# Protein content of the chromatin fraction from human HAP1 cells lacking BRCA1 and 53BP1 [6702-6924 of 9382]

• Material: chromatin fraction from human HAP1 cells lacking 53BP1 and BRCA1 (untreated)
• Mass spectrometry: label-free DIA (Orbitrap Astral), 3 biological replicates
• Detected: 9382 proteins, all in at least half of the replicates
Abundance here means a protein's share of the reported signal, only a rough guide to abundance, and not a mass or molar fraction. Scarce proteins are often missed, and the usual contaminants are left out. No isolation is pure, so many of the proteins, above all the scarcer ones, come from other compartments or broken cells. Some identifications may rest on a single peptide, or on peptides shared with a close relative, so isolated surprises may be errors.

• PTPRG Receptor-type tyrosine-protein phosphatase gamma  9.3 ppm, annotated in: membrane
• NIPSNAP3B/NIPSNAP3A Protein NipSnap homolog 3B  9.3 ppm
• ELMO1/ELMO2 Engulfment and cell motility protein 1  9.3 ppm, annotated in: cytoplasm and cell membrane
• CDK5RAP2 CDK5 regulatory subunit-associated protein 2  9.2 ppm, annotated in: cytoplasm and cytoskeleton
• FAM210B Protein FAM210B, mitochondrial  9.2 ppm, annotated in: mitochondrion
• GAB1 GRB2-associated-binding protein 1  9.2 ppm
• PCNX3 Pecanex-like protein 3  9.2 ppm, annotated in: membrane
• ZNF280D Zinc finger protein 280D  9.2 ppm, annotated in: nucleus
• LSM10 U7 snRNA-associated Sm-like protein LSm10  9.2 ppm, annotated in: nucleus
• PPP1R9A Neurabin-1  9.2 ppm, annotated in: cytoplasm and cytoskeleton
• CCDC61 Centrosomal protein CCDC61  9.2 ppm, annotated in: cytoplasm and cytoskeleton
• PIP4P1 Type 1 phosphatidylinositol 4,5-bisphosphate 4-phosphatase  9.2 ppm, annotated in: late endosome membrane and lysosome
• EPG5 Ectopic P granules protein 5 homolog  9.2 ppm, annotated in: cytoplasm and perinuclear region
• TRIM26 Tripartite motif-containing protein 26  9.2 ppm, annotated in: cytoplasm and nucleus
• CTDSP1 Carboxy-terminal domain RNA polymerase II polypeptide A small phosphatase 1  9.2 ppm, annotated in: nucleus
• DNAH6 Dynein axonemal heavy chain 6  9.2 ppm, annotated in: cytoplasm and cytoskeleton
• PEX2 Peroxisome biogenesis factor 2  9.2 ppm, annotated in: peroxisome
• PRXL2A Peroxiredoxin-like 2A  9.2 ppm, annotated in: cytoplasm and secreted
• NOS1AP Carboxyl-terminal PDZ ligand of neuronal nitric oxide synthase protein  9.2 ppm, annotated in: cell projection and filopodium
• TMEM184C Transmembrane protein 184C  9.2 ppm, annotated in: membrane
• ETFRF1 Electron transfer flavoprotein regulatory factor 1  9.2 ppm, annotated in: mitochondrion
• POLL DNA polymerase lambda  9.2 ppm, annotated in: nucleus and chromosome
• SESN3 Sestrin-3  9.2 ppm, annotated in: cytoplasm
• TUBGCP5 Gamma-tubulin complex component 5  9.2 ppm, annotated in: cytoplasm and cytoskeleton
• MRPL32 Large ribosomal subunit protein bL32m  9.2 ppm, annotated in: mitochondrion
• DDX11L8/DDX12P Putative ATP-dependent DNA helicase DDX11-like protein 8  9.2 ppm, annotated in: nucleus and nucleolus
• ZNF777 Zinc finger protein 777  9.2 ppm, annotated in: nucleus
• MIER2 Mesoderm induction early response protein 2  9.1 ppm, annotated in: nucleus
• RAB4B Ras-related protein Rab-4B  9.1 ppm, annotated in: cell membrane and early endosome membrane
• KANK2 KN motif and ankyrin repeat domain-containing protein 2  9.1 ppm, annotated in: cytoplasm and mitochondrion
• RAB3IP Rab-3A-interacting protein  9.1 ppm, annotated in: cytoplasm and nucleus
• FKRP Ribitol 5-phosphate transferase FKRP  9.1 ppm, annotated in: Golgi and secreted
• ZGPAT Zinc finger CCCH-type with G patch domain-containing protein  9.1 ppm, annotated in: nucleus
• HAUS2 HAUS augmin-like complex subunit 2  9.1 ppm, annotated in: cytoplasm and cytoskeleton
• FA2H Fatty acid 2-hydroxylase  9.1 ppm, annotated in: endoplasmic reticulum and microsome membrane
• NAB2 NGFI-A-binding protein 2  9.1 ppm, annotated in: nucleus
• PEX11G Peroxisomal membrane protein 11C  9.1 ppm, annotated in: peroxisome
• PTPN13 Tyrosine-protein phosphatase non-receptor type 13  9.1 ppm, annotated in: cytoplasm and cytoskeleton
• USP4 Ubiquitin carboxyl-terminal hydrolase 4  9.1 ppm, annotated in: cytoplasm and nucleus
• SERINC5 Serine incorporator 5  9.1 ppm, annotated in: cell membrane and cytoplasm
• AGO4/AGO1 Protein argonaute-4  9.1 ppm, annotated in: cytoplasm and p-body
• LYSMD1 LysM and putative peptidoglycan-binding domain-containing protein 1  9.1 ppm
• TAX1BP3 Tax1-binding protein 3  9.1 ppm, annotated in: cytoplasm and nucleus
• SHFL Shiftless antiviral inhibitor of ribosomal frameshifting protein  9.1 ppm, annotated in: cytoplasm and nucleus
• FPGT Fucose-1-phosphate guanylyltransferase  9.1 ppm, annotated in: cytoplasm
• TTC21B Tetratricopeptide repeat protein 21B  9.1 ppm, annotated in: cytoplasm and cytoskeleton
• ZDHHC17 Palmitoyltransferase ZDHHC17  9.1 ppm, annotated in: Golgi and cytoplasmic vesicle membrane
• TRPM4 Transient receptor potential cation channel subfamily M member 4  9.1 ppm, annotated in: cell membrane and endoplasmic reticulum
• LPCAT4 Lysophospholipid acyltransferase LPCAT4  9.1 ppm, annotated in: endoplasmic reticulum
• YIPF6 Protein YIPF6  9.1 ppm, annotated in: Golgi
• MTMR14 Phosphatidylinositol-3,5-bisphosphate 3-phosphatase MTMR14  9.1 ppm, annotated in: cytoplasm
• JMJD1C Probable JmjC domain-containing histone demethylation protein 2C  9.1 ppm, annotated in: nucleus
• APBA1 Amyloid-beta A4 precursor protein-binding family A member 1  9.1 ppm, annotated in: cytoplasm and perinuclear region
• FEM1A Protein fem-1 homolog A  9 ppm, annotated in: mitochondrion and cytoplasm
• SLC12A4 Solute carrier family 12 member 4  9 ppm, annotated in: cell membrane
• ITPKB Inositol-trisphosphate 3-kinase B  9 ppm, annotated in: cytoplasm and cytoskeleton
• TYMP Thymidine phosphorylase  9 ppm
• STON2 Stonin-2  9 ppm, annotated in: cytoplasm and membrane
• MBLAC1 Metallo-beta-lactamase domain-containing protein 1  9 ppm, annotated in: cytoplasm and cytosol
• MTMR10 Myotubularin-related protein 10  9 ppm
• CPTP Ceramide-1-phosphate transfer protein  9 ppm, annotated in: cytoplasm and cytosol
• TCEANC2 Transcription elongation factor A N-terminal and central domain-containing protein 2  9 ppm, annotated in: nucleus
• PIK3CA Phosphatidylinositol 4,5-bisphosphate 3-kinase catalytic subunit alpha isoform  9 ppm
• IPO13 Importin-13  9 ppm, annotated in: cytoplasm and nucleus
• RAD9A Cell cycle checkpoint control protein RAD9A  9 ppm, annotated in: nucleus
• TMEM181 Transmembrane protein 181  9 ppm, annotated in: membrane
• SNX7 Sorting nexin-7  9 ppm, annotated in: early endosome membrane
• MRPS18C Small ribosomal subunit protein bS18m  9 ppm, annotated in: mitochondrion
• PIEZO1 Piezo-type mechanosensitive ion channel component 1  8.9 ppm, annotated in: endoplasmic reticulum and cell membrane
• SLC18B1 MFS-type transporter SLC18B1  8.9 ppm, annotated in: cytoplasmic vesicle and secretory vesicle membrane
• LEF1 Lymphoid enhancer-binding factor 1  8.9 ppm, annotated in: nucleus
• TCF7L1 Transcription factor 7-like 1  8.9 ppm, annotated in: nucleus
• TNIK TRAF2 and NCK-interacting protein kinase  8.9 ppm, annotated in: nucleus and cytoplasm
• NAGPA N-acetylglucosamine-1-phosphodiester alpha-N-acetylglucosaminidase  8.9 ppm, annotated in: Golgi
• RASA3 Ras GTPase-activating protein 3  8.9 ppm, annotated in: cell membrane
• TMEM51 Transmembrane protein 51  8.9 ppm, annotated in: membrane
• PUS10 tRNA pseudouridine synthase Pus10  8.9 ppm, annotated in: nucleus and cytoplasm
• HDAC7 Histone deacetylase 7  8.9 ppm, annotated in: nucleus and cytoplasm
• CNPY4 Protein canopy homolog 4  8.9 ppm, annotated in: secreted
• GLYATL2 Glycine N-acyltransferase-like protein 2  8.9 ppm, annotated in: endoplasmic reticulum
• TNIP1 TNFAIP3-interacting protein 1  8.9 ppm, annotated in: cytoplasm and nucleus
• FBXW2 F-box/WD repeat-containing protein 2  8.9 ppm
• FASTKD3 FAST kinase domain-containing protein 3, mitochondrial  8.9 ppm, annotated in: mitochondrion
• AFTPH Aftiphilin  8.9 ppm, annotated in: cytoplasm and perinuclear region
• PRKAB1 5'-AMP-activated protein kinase subunit beta-1  8.9 ppm
• CDR2 Cerebellar degeneration-related protein 2  8.9 ppm
• NOVA2 RNA-binding protein Nova-2  8.9 ppm, annotated in: nucleus
• CYB5R4 Cytochrome b5 reductase 4  8.9 ppm, annotated in: endoplasmic reticulum
• SPATS2L SPATS2-like protein  8.9 ppm, annotated in: cytoplasm and nucleus
• ZNF184 Zinc finger protein 184  8.9 ppm, annotated in: nucleus
• PSEN1/PSEN2 Presenilin-1  8.9 ppm, annotated in: endoplasmic reticulum and Golgi
• RNF146 E3 ubiquitin-protein ligase RNF146  8.9 ppm, annotated in: cytoplasm and cytosol
• ZNF76/ZNF143 Zinc finger protein 76  8.9 ppm, annotated in: nucleus
• MCL1 Induced myeloid leukemia cell differentiation protein Mcl-1  8.9 ppm, annotated in: membrane and cytoplasm
• ZEB2 Zinc finger E-box-binding homeobox 2  8.9 ppm, annotated in: nucleus and chromosome
• DACT3 Dapper homolog 3  8.8 ppm
• COX20 Cytochrome c oxidase assembly protein COX20, mitochondrial  8.8 ppm, annotated in: mitochondrion
• CDCA7L Cell division cycle-associated 7-like protein  8.8 ppm, annotated in: cytoplasm and nucleus
• TADA3 Transcriptional adapter 3  8.8 ppm, annotated in: nucleus
• ACOX3 Peroxisomal acyl-coenzyme A oxidase 3  8.8 ppm, annotated in: peroxisome
• ZRSR2 U2 small nuclear ribonucleoprotein auxiliary factor 35 kDa subunit-related protein 2  8.8 ppm, annotated in: nucleus
• PYGO2 Pygopus homolog 2  8.8 ppm, annotated in: nucleus
• GCSH Glycine cleavage system H protein, mitochondrial  8.8 ppm, annotated in: mitochondrion
• GRIK2 Glutamate receptor ionotropic, kainate 2  8.8 ppm, annotated in: cell membrane and postsynaptic cell membrane
• PANK3 Pantothenate kinase 3  8.8 ppm, annotated in: cytoplasm
• AP4E1 AP-4 complex subunit epsilon-1  8.8 ppm, annotated in: Golgi
• RPP40 Ribonuclease P protein subunit p40  8.8 ppm, annotated in: nucleus and nucleolus
• ESAM Endothelial cell-selective adhesion molecule  8.8 ppm, annotated in: cell junction and adherens junction
• TOMM40L Mitochondrial import receptor subunit TOM40B  8.8 ppm, annotated in: mitochondrion
• RASAL2 Ras GTPase-activating protein nGAP  8.8 ppm
• MAST2 Microtubule-associated serine/threonine-protein kinase 2  8.8 ppm, annotated in: cytoplasm and cytoskeleton
• POLR3GL DNA-directed RNA polymerase III subunit RPC7-like  8.8 ppm, annotated in: nucleus
• SECISBP2 Selenocysteine insertion sequence-binding protein 2  8.8 ppm, annotated in: nucleus and mitochondrion
• RGP1 RAB6A-GEF complex partner protein 2  8.8 ppm, annotated in: cytoplasm and cytosol
• EXO1 Exonuclease 1  8.8 ppm, annotated in: nucleus
• RALGPS2 Ras-specific guanine nucleotide-releasing factor RalGPS2  8.8 ppm, annotated in: cytoplasm and cell membrane
• SHPRH E3 ubiquitin-protein ligase SHPRH  8.8 ppm
• NUMBL Numb-like protein  8.8 ppm, annotated in: cytoplasm
• CFAP97 Cilia- and flagella-associated protein 97  8.7 ppm
• NDUFAF1 Complex I intermediate-associated protein 30, mitochondrial  8.7 ppm, annotated in: mitochondrion
• TRIM68 E3 ubiquitin-protein ligase TRIM68  8.7 ppm, annotated in: cytoplasm and perinuclear region
• GPC1 Glypican-1  8.7 ppm, annotated in: cell membrane and endosome
• KIF3B Kinesin-like protein KIF3B  8.7 ppm, annotated in: cytoplasm and cytoskeleton
• ACTBL2 Beta-actin-like protein 2  8.7 ppm, annotated in: cytoplasm and cytoskeleton
• IMMP1L Mitochondrial inner membrane protease subunit 1  8.7 ppm, annotated in: mitochondrion
• SUMF1 Formylglycine-generating enzyme  8.7 ppm, annotated in: endoplasmic reticulum
• TMEM185B Transmembrane protein 185B  8.7 ppm, annotated in: membrane
• PCBP4 Poly(rC)-binding protein 4  8.7 ppm, annotated in: cytoplasm
• CD109 CD109 antigen  8.7 ppm, annotated in: cell membrane
• KDM4D Lysine-specific demethylase 4D  8.7 ppm, annotated in: nucleus
• SYNJ2 Synaptojanin-2  8.7 ppm, annotated in: cytoplasm and cell membrane
• NAT1 Arylamine N-acetyltransferase 1  8.7 ppm, annotated in: cytoplasm
• CROT Peroxisomal carnitine O-octanoyltransferase  8.7 ppm, annotated in: peroxisome
• TADA2B Transcriptional adapter 2-beta  8.7 ppm, annotated in: nucleus
• C18orf21 UPF0711 protein C18orf21  8.7 ppm
• AP4M1 AP-4 complex subunit mu-1  8.7 ppm, annotated in: Golgi and early endosome
• LGR4 Leucine-rich repeat-containing G-protein coupled receptor 4  8.7 ppm, annotated in: cell membrane
• ZBTB11 Zinc finger and BTB domain-containing protein 11  8.7 ppm, annotated in: nucleus and nucleolus
• GCH1 GTP cyclohydrolase 1  8.7 ppm, annotated in: cytoplasm and nucleus
• CTTNBP2 Cortactin-binding protein 2  8.6 ppm, annotated in: cytoplasm and cell cortex
• LRFN3 Leucine-rich repeat and fibronectin type-III domain-containing protein 3  8.6 ppm, annotated in: cell membrane and cell projection
• KDM4B Lysine-specific demethylase 4B  8.6 ppm, annotated in: nucleus
• METTL18 Histidine protein methyltransferase 1 homolog  8.6 ppm, annotated in: cytoplasm and cytosol
• FHIP2A/FHIP2B FHF complex subunit HOOK interacting protein 2A  8.6 ppm
• ZFYVE21 Zinc finger FYVE domain-containing protein 21  8.6 ppm, annotated in: cell junction and focal adhesion
• FBXL19 F-box/LRR-repeat protein 19  8.6 ppm, annotated in: cytoplasm and nucleus
• BCL11A BCL11 transcription factor A  8.6 ppm, annotated in: cytoplasm and nucleus
• SYVN1 E3 ubiquitin-protein ligase synoviolin  8.6 ppm, annotated in: endoplasmic reticulum
• SP110 Sp110 nuclear body protein  8.6 ppm, annotated in: nucleus
• SMARCAL1 SWI/SNF-related matrix-associated actin-dependent regulator of chromatin subfamily A-like protein 1  8.6 ppm, annotated in: nucleus
• CTBS Di-N-acetylchitobiase  8.6 ppm, annotated in: lysosome
• PRKAR1B cAMP-dependent protein kinase type I-beta regulatory subunit  8.6 ppm, annotated in: cell membrane
• CINP Cyclin-dependent kinase 2-interacting protein  8.6 ppm, annotated in: nucleus
• OTUD3 OTU domain-containing protein 3  8.6 ppm, annotated in: cytoplasm and nucleus
• PABIR1 PPP2R1A-PPP2R2A-interacting phosphatase regulator 1  8.6 ppm, annotated in: nucleus and cytoplasm
• SZT2 KICSTOR complex protein SZT2  8.6 ppm, annotated in: lysosome and peroxisome
• CACHD1 VWFA and cache domain-containing protein 1  8.5 ppm, annotated in: membrane
• NFX1 Transcriptional repressor NF-X1  8.5 ppm, annotated in: nucleus
• SMIM8 Small integral membrane protein 8  8.5 ppm, annotated in: membrane
• GPBP1 Vasculin  8.5 ppm, annotated in: nucleus and cytoplasm
• MIER3/MIER2 Mesoderm induction early response protein 3  8.5 ppm, annotated in: nucleus
• HSPB3 Heat shock protein beta-3  8.5 ppm, annotated in: cytoplasm and nucleus
• TUSC3 Dolichyl-diphosphooligosaccharide--protein glycosyltransferase subunit TUSC3  8.5 ppm, annotated in: endoplasmic reticulum
• HSD11B2 11-beta-hydroxysteroid dehydrogenase type 2  8.5 ppm, annotated in: microsome and endoplasmic reticulum
• CMC4 Cx9C motif-containing protein 4  8.5 ppm, annotated in: mitochondrion
• SPEF2 Sperm flagellar protein 2  8.5 ppm, annotated in: cell projection and cilium
• SENP7 Sentrin-specific protease 7  8.5 ppm, annotated in: cytoplasm
• MTMR8 Phosphatidylinositol-3,5-bisphosphate 3-phosphatase MTMR8  8.5 ppm, annotated in: nucleus
• RIMS4 Regulating synaptic membrane exocytosis protein 4  8.5 ppm, annotated in: synapse
• TMUB2 Transmembrane and ubiquitin-like domain-containing protein 2  8.5 ppm, annotated in: membrane
• CYRIA/CYRIB CYFIP-related Rac1 interactor A  8.5 ppm, annotated in: membrane
• DENND1A DENN domain-containing protein 1A  8.5 ppm, annotated in: cytoplasmic vesicle and clathrin-coated vesicle membrane
• CRTC1 CREB-regulated transcription coactivator 1  8.5 ppm, annotated in: cytoplasm and nucleus
• ARHGAP45 Rho GTPase-activating protein 45  8.5 ppm, annotated in: cytoplasm and cell projection
• BNIP2 BCL2/adenovirus E1B 19 kDa protein-interacting protein 2  8.5 ppm, annotated in: cytoplasm and perinuclear region
• FIG4 Polyphosphoinositide phosphatase  8.5 ppm, annotated in: endosome membrane
• C2orf76 UPF0538 protein C2orf76  8.4 ppm
• RECQL4 ATP-dependent DNA helicase Q4  8.4 ppm, annotated in: cytoplasm and nucleus
• KIAA1549 UPF0606 protein KIAA1549  8.4 ppm, annotated in: membrane and cell projection
• RNF168 E3 ubiquitin-protein ligase RNF168  8.4 ppm, annotated in: nucleus
• TANGO6 Transport and Golgi organization protein 6 homolog  8.4 ppm, annotated in: membrane
• CFAP410 Cilia- and flagella-associated protein 410  8.4 ppm, annotated in: mitochondrion and cytoplasm
• KHNYN Protein KHNYN  8.4 ppm
• ULBP1 UL16-binding protein 1  8.4 ppm, annotated in: cell membrane and endoplasmic reticulum
• MTHFR Methylenetetrahydrofolate reductase (NADPH)  8.4 ppm
• TCP11L1 T-complex protein 11-like protein 1  8.4 ppm
• ZC3H10 Zinc finger CCCH domain-containing protein 10  8.4 ppm, annotated in: nucleus
• BNIP3L BCL2/adenovirus E1B 19 kDa protein-interacting protein 3-like  8.4 ppm, annotated in: nucleus and endoplasmic reticulum
• CAPN15 Calpain-15  8.4 ppm
• TBC1D20 TBC1 domain family member 20  8.4 ppm, annotated in: membrane
• TEDC1 Tubulin epsilon and delta complex protein 1  8.4 ppm, annotated in: cell projection and cilium
• RAB39A Ras-related protein Rab-39A  8.4 ppm, annotated in: cell membrane and cytoplasmic vesicle
• GPSM1 G-protein-signaling modulator 1  8.4 ppm, annotated in: cytoplasm and cytosol
• TEX2 Testis-expressed protein 2  8.4 ppm, annotated in: endoplasmic reticulum and nucleus
• MON1B Vacuolar fusion protein MON1 homolog B  8.4 ppm
• SLC25A19 Mitochondrial thiamine pyrophosphate carrier  8.4 ppm, annotated in: mitochondrion
• PITPNM1 Membrane-associated phosphatidylinositol transfer protein 1  8.4 ppm, annotated in: cytoplasm and Golgi
• ZZZ3 ZZ-type zinc finger-containing protein 3  8.4 ppm, annotated in: nucleus
• RAD54L DNA repair and recombination protein RAD54-like  8.4 ppm, annotated in: nucleus
• RILPL2 RILP-like protein 2  8.4 ppm, annotated in: cytoplasm and cytosol
• COP1 E3 ubiquitin-protein ligase COP1  8.4 ppm, annotated in: nucleus and cytoplasm
• TSR2 Pre-rRNA-processing protein TSR2 homolog  8.4 ppm
• SRGAP1 SLIT-ROBO Rho GTPase-activating protein 1  8.4 ppm
• CACNB2 Voltage-dependent L-type calcium channel subunit beta-2  8.4 ppm, annotated in: cell membrane and sarcolemma
• ZNF629 Zinc finger protein 629  8.4 ppm, annotated in: nucleus
• PAN3 PAN2-PAN3 deadenylation complex subunit PAN3  8.3 ppm, annotated in: cytoplasm and p-body
• PLEKHG1 Pleckstrin homology domain-containing family G member 1  8.3 ppm
• PSMC3IP Homologous-pairing protein 2 homolog  8.3 ppm, annotated in: nucleus
• CCND2 G1/S-specific cyclin-D2  8.3 ppm, annotated in: nucleus and cytoplasm
• PITX1 Pituitary homeobox 1  8.3 ppm, annotated in: nucleus
• ARHGAP10 Rho GTPase-activating protein 10  8.3 ppm, annotated in: cytoplasm and perinuclear region
• KIF18A Kinesin-like protein KIF18A  8.3 ppm, annotated in: cell projection and ruffle
• UBXN2B UBX domain-containing protein 2B  8.3 ppm, annotated in: nucleus and cytoplasm
• CD63 CD63 antigen  8.3 ppm, annotated in: cell membrane and lysosome
• SOX13 Transcription factor SOX-13  8.3 ppm, annotated in: nucleus and cytoplasm
• KCTD18 BTB/POZ domain-containing protein KCTD18  8.3 ppm
• GPRC5B G-protein coupled receptor family C group 5 member B  8.3 ppm, annotated in: cell membrane and cytoplasmic vesicle membrane
• VMP1 Vacuole membrane protein 1  8.3 ppm, annotated in: endoplasmic reticulum and cell membrane
• TMT1B Thiol S-methyltransferase TMT1B  8.3 ppm, annotated in: endoplasmic reticulum and lipid droplet
• KIAA0930 Uncharacterized protein KIAA0930  8.3 ppm
• ATP8A1 Phospholipid-transporting ATPase IA  8.3 ppm, annotated in: cytoplasmic vesicle and secretory vesicle
• RETREG1 Reticulophagy regulator 1  8.3 ppm, annotated in: Golgi and endoplasmic reticulum
• NDUFB9 NADH dehydrogenase [ubiquinone] 1 beta subcomplex subunit 9  8.3 ppm, annotated in: mitochondrion